## Mouse NSC-34 nuclear proteins captured by Malat1 fragment 10 versus a control RNA

The tenth of 14 consecutive 500-nucleotide segments of mouse Malat1, counted from the 5′ end, was transcribed in vitro with a biotin-binding aptamer. It was used as bait on streptavidin beads in nuclear extract of NSC-34 motor-neuron-like cells. Malat1 is an abundant long non-coding RNA retained in the nucleus. Bound proteins were compared with an unrelated control RNA using dimethyl labels with a label swap.

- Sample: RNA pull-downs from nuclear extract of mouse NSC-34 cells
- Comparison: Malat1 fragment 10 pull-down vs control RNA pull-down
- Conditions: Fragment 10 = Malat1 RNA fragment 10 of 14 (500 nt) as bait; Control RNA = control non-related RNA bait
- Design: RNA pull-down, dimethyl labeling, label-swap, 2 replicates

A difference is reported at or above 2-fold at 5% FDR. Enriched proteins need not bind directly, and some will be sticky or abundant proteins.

Of 699 proteins tested, 4 were enriched.

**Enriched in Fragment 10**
Dhx9 (ATP-dependent RNA helicase A): 2.8x, 2/2 agree, q=0.03; Hnrnpc (Heterogeneous nuclear ribonucleoproteins C1/C2): 2.6x, 2/2 agree, q=0.03; Znf326 (DBIRD complex subunit ZNF326): 2.3x, 2/2 agree, q=0.05; Adarb1 (Double-stranded RNA-specific editase 1): 2.1x, 2/2 agree, q=0.05.

Enriched proteins include the helicase Dhx9, hnRNP C1/C2, ZNF326 and the editing enzyme ADAR2 (Adarb1). hnRNP C is known to bind uridine-rich stretches, and ZNF326 belongs to the DBIRD complex, which links transcription elongation to alternative splicing.